## TMED8, Transmembrane p24 trafficking protein family member 8 in Bos taurus

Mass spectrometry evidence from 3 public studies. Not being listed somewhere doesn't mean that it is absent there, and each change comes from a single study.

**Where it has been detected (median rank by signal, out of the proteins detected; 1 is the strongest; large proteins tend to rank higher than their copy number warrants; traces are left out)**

myoblasts: #1900 of 4800 (1 study)
granulosa cells: #2400 of 4100 (1 study)
arcuate nucleus: #2900 of 4300 (1 study)

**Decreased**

conventional differentiation medium vs undifferentiated myoblasts in myoblast medium, in primary bovine myoblast lines derived from skeletal muscle and expanded in culture: 2.1x (n=2)